# LOC100810477 – GYF domain-containing protein in Glycine max

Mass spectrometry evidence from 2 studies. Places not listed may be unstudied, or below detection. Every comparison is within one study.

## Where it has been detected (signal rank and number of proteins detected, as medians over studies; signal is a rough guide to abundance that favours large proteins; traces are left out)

root — #3800 of 5500 (1 study)

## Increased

radicles of germinating soybean seeds | 50 mM CaCl2 vs water | 2.9x (n=3)
roots including hypocotyl of 4-day-old soybean seedlings, cultivar Enrei | flooding (2 days) vs non-flooded, in wild type | 3x (n=3)
roots including hypocotyl of 4-day-old soybean seedlings, flooding-tolerant mutant line | flooding (2 days) vs non-flooded, in mutant line | 2x (n=3)